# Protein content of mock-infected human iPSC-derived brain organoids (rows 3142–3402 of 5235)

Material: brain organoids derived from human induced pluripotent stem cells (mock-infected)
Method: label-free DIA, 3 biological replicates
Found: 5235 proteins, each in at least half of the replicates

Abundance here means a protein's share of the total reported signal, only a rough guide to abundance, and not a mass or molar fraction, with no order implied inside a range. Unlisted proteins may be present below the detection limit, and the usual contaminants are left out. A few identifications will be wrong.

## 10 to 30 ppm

ABRACL
ABRAXAS2
ACAA1
ACAD8
ADPGK
AGO2
AGPAT4
AGPAT5
AKT1S1
ALG1
ALKBH5
ANK3
ANKRD17
APAF1
APOE
ARB2A
ARID2
ARRB2
ARSA
ASAP2
ASF1A
ATAD2B
ATG2B
ATG7
BCKDHB
BCS1L
BEND3
BOLA2
BOP1
C1QTNF5
C2CD4C
CA14
CC2D1A
CEP250
CGNL1
CHD1
CHD1L
CHD7
CHKB
CHN1
CIP2A
CLP1
CLSTN1
CNOT2
CNTN2
COA3
COG1
COG5
COLEC12
CORO2B
CRTAP
CTCF
DDR1
DERL1
DHFR
DHTKD1
DLG1
DNAJA3
DNAJC13
DNAJC3
DPAGT1
EBNA1BP2
EEFSEC
EFNB3
EIF2AK4
EIF2B2
EIF2B4
EIF2B5
ELP3
EMX2
ENGASE
EP400
EPB41L5
ERI1
EXOC7
FABP3
FAM118B
FAM177A1
FBLN1
FBXL20
FERMT2
FNTA
FOLR1
FUNDC2
GET4
GGA1
GGPS1
GIGYF2
GMDS
GPAA1
GPC6
GRPEL1
GSK3A
HAUS4
HELLS
HINT3
HMBS
HNMT
HSD17B8
HTT
IGBP1
IGSF1
IRF2BP2
ITPKB
IWS1
KCNJ13
KSR1
LAMTOR1
LCLAT1
LPCAT1
LRRFIP2
LSM1
LSM12
LXN
MAPKAPK2
MCAT
MFAP2
MICAL1
MICAL3
MICU1
MLLT1
MRPL1
MRPL17
MRPL22
MRPL23
MRPL27
MRPL38
MRPL45
MRPS23
MRPS31
MTCL2
MTHFR
MTMR1
MTUS2
MYBBP1A
MYL6B
N4BP2
NAB2
NAPB
NAT10
NCK2
NDUFAF3
NDUFS6
NDUFS8
NELFCD
NIFK
NKIRAS2
NMT2
NOC2L
NOSIP
NPTN
NRM
NTMT1
NUMB
NVL
OGFR
PAM16
PARD3
PATZ1
PAXBP1
PBX1
PCID2
PCYT1A
PDE12
PDZD11
PHACTR4
PHIP
PIK3C2A
PIK3C3
PIP5K1C
PIR
PLXNA2
PLXNB1
PM20D2
PNPLA6
PODXL
POLB
POLR1C
POLR2G
POLR3B
POMGNT2
PPIL4
PPM1E
PPP1R12C
PPP1R2
PRMT6
PRPF38B
PTDSS1
PTPN9
RAB24
RAB3D
RAB4A
RAD54L2
RALGAPA1
RANBP9
RBM27
RBM42
RBMXL1
RBPJ
RCOR2
RELN
REM2
RMDN1
RNASEH2A
RNF126
RPL7L1
RPTOR
RRAGC
RSF1
RSPO3
SCAF11
SEC23IP
SEC63
SETMAR
SLC17A8
SLC1A3
SLC27A1
SLC39A7
SLC9A6
SMG9
SMPD4
SNX4
SORT1
SPNS1
SRPRA
STK38
STXBP3
SUPT6H
TBK1
TEX10
TGFBRAP1
TIMM17B
TIMM23
TMCC1
TMEM11
TMOD2
TMX3
TP53I3
TRIP10
TRMT10C
TTC9C
UBE2H
UBE4A
UBR7
UBXN6
UCHL5
VPS11
VPS13A
VPS28
VPS53
WASF3
WDR33
WDR73
XPO6
YARS2
ZC3H13
ZC3H7B
ZC3HC1
ZFPL1
ZNF316
ZNF787